Title: Compounds identified in a PBS extract of Streptomyces clavuligerus culture

Streptomyces clavuligerus is the industrial source of clavulanic acid, a beta-lactamase inhibitor, and also makes cephamycin C. Wild-type cultures were grown in SY medium and extracted with phosphate-buffered saline, which favours polar, water-soluble compounds. Compounds were named by matching fragment spectra to reference libraries, so the list covers only a small part of the metabolome.

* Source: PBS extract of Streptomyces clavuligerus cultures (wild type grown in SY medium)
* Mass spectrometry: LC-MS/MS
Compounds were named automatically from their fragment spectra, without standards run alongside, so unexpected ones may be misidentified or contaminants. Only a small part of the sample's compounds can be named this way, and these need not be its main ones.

* 4-Guanidinobutanoic acid
* Glycyl-phenylalanine
* Indole-3-carboxylic acid
* Kynurenine
* N-Acetylmuramic acid
* Spermidine

4-Guanidinobutanoic acid and spermidine are products of arginine and polyamine metabolism, fitting an organism whose clavulanic acid pathway starts from arginine. N-Acetylmuramic acid is a building block of the bacterial cell wall peptidoglycan, and kynurenine and indole-3-carboxylic acid are tryptophan-derived.